## Crk Adapter molecule crk in Rattus norvegicus [Q63768]

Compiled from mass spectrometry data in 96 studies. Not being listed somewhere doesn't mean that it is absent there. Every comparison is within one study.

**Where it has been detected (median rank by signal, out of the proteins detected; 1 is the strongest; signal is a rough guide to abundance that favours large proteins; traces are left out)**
• frontal cortex: no. 660 of 5800 (2 studies, 640 to 680)
• visual cortex: no. 380 of 1900 (1 study)
• left atrium: no. 870 of 5600 (1 study)
• right atrium: no. 880 of 5700 (1 study)
• oligodendrocyte precursor cells: no. 700 of 3400 (1 study)
• right ventricle: no. 880 of 5300 (1 study)
• left ventricle: no. 910 of 5400 (1 study)
• lung: no. 900 of 5100 (3 studies, 780 to 1000)
• medial prefrontal cortex: no. 850 of 4500 (1 study)
• cerebral cortex: no. 830 of 3900 (1 study)
• cardiomyocytes: no. 800 of 3500 (4 studies, 630 to 1200)
• cerebellar white matter: no. 960 of 4900 (1 study)
• trigeminal ganglion: no. 980 of 4800 (1 study)
• medial amygdala: no. 1000 of 4500 (1 study)
• nucleus accumbens: no. 1200 of 5900 (2 studies, 830 to 1500)
• primitive heart tube: no. 1300 of 7100 (1 study)
• PC12 cells: no. 900 of 3600 (3 studies, 480 to 1700)
• heart ventricle: no. 720 of 2100 (1 study)
• C6 cells: no. 580 of 1300 (1 study)
• cerebellum molecular layer: no. 1100 of 5100 (1 study)
• prostate: no. 1000 of 3900 (1 study)
• heart primordium: no. 1400 of 7200 (1 study)
• brain: no. 950 of 3000 (8 studies, middle half 800 to 1100)
• hippocampus: no. 1200 of 4200 (10 studies, middle half 970 to 1400)
• spinal cord: no. 1300 of 5500 (4 studies, 1100 to 1700)
• NR8383 cells: no. 1100 of 3700 (2 studies, 820 to 1300)
• Sertoli cells: no. 1200 of 4400 (1 study)
• spleen: no. 980 of 2600 (1 study)
• heart left ventricle: no. 1100 of 3300 (4 studies, 790 to 1500)
• INS-1E cells: no. 1900 of 10000 (1 study)
• INS-1 cells: no. 1400 of 5000 (1 study)
• astrocytes: no. 1200 of 3700 (1 study)
• cultured neuronal cells: no. 1600 of 6300 (1 study)
• cerebrospinal fluid: no. 640 of 990 (1 study)
• heart: no. 1200 of 3100 (12 studies, middle half 980 to 1300)
• NR8383 macrophages: no. 760 of 1300 (1 study)
• skeletal muscle: no. 1100 of 2600 (2 studies, 850 to 1300)
• neurointermediate lobe of pituitary: no. 1800 of 7400 (2 studies, 1700 to 2000)
• kidney: no. 1400 of 4000 (6 studies, 1000 to 2000)
• submandibular gland: no. 1500 of 4700 (1 study)
• cardiac fibroblasts: no. 1200 of 2800 (1 study)
• neocortex: no. 1300 of 3300 (1 study)
• muscle: no. 890 of 1400 (1 study)
• cochlea: no. 1100 of 2000 (1 study)
• cortical neurons: no. 1400 of 3300 (2 studies, 850 to 1900)
• ovary: no. 1200 of 2400 (1 study)
• colon: no. 1100 of 1800 (1 study)
• glomerulus: no. 2000 of 6200 (1 study)
• RCS cells: no. 1600 of 3400 (1 study)
• bone marrow mesenchymal stromal cells: no. 2400 of 7300 (1 study)
• kidney tubules: no. 2200 of 5900 (1 study)
• spinal dorsal horn: no. 1200 of 1700 (1 study)
• testis: no. 1600 of 3000 (4 studies, 1500 to 2100)
• INS-1 832/13 cells: no. 1700 of 3200 (1 study)
• lateral septum: no. 1900 of 3800 (1 study)
• liver: no. 1900 of 3700 (7 studies, 1300 to 2400)
• atrial cardiomyocytes: no. 2300 of 4400 (1 study)
• R28 cells: no. 2400 of 4200 (1 study)
• spermatocytes: no. 2600 of 4300 (1 study)

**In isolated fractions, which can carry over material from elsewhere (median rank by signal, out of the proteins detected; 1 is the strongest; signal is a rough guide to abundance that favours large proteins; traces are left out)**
• prefrontal cortex, cytosol: no. 180 of 1200 (2 studies)
• PC12 cells, culture medium: no. 430 of 1900 (1 study)
• frontal cortex, synaptosomes: no. 820 of 6700 (1 study)
• INS-1E cells, cytoplasm: no. 850 of 6800 (1 study)
• cultured neurons, membranes: no. 620 of 2300 (1 study)
• hippocampus, synaptoneurosomes: no. 980 of 3800 (1 study)

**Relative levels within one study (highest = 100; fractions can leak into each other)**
• brain 100, heart 78, lung 78, kidney 62, down to testis 27
• lung 100, kidney 81, skeletal muscle 65, testis 41
• fractions of INS-1E cells: cytoplasm 100, whole 29, nucleus 1, membranes 1

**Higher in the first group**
• angiotumoroid (tumor cells plus microvascular fragments) vs tumor cell spheroid, in angiotumoroids of primary rat breast tumor cells co-cultured with adipose-derived microvascular fragments in low-attachment culture vs spheroids of primary rat breast tumor cells grown in low-attachment culture: 1.5-fold (n=4)
• 3 days of differentiation vs undifferentiated myoblasts, in membrane-enriched fraction of rat L6 myoblast cell line differentiated into myotubes: 1.4-fold (n=3)
• 7-day myotubes vs undifferentiated myoblasts, in membrane-enriched fraction of rat L6 myoblast cell line differentiated into myotubes: 2-fold (n=3)

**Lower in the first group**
• bile acid diet (1% w/w, 10 days) vs control diet, in colonic epithelial cells isolated from male Wistar Munich rats: 1.4-fold (n=5)

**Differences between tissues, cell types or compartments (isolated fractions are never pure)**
• defect callus with scaffold vs contralateral bone, diabetic rats, 21 days, in femoral bone tissue of rats: 1.3-fold higher (n=4)
• cytoplasm vs total lysate, in Rattus norvegicus INS-1E cells: 2.8-fold higher (n=3)
• membrane fraction vs total lysate, in Rattus norvegicus INS-1E cells: 37-fold lower (n=3)
• nucleus vs total lysate, in Rattus norvegicus INS-1E cells: 24-fold lower (n=3)
• liver vs brain, in Rattus norvegicus: 3.4-fold lower (n=8, technical repeats)
• skeletal muscle vs liver, both fresh frozen, in Rattus norvegicus: 2.4-fold higher (n=4)
• testis vs kidney, in Rattus norvegicus: 1.9-fold lower (n=4)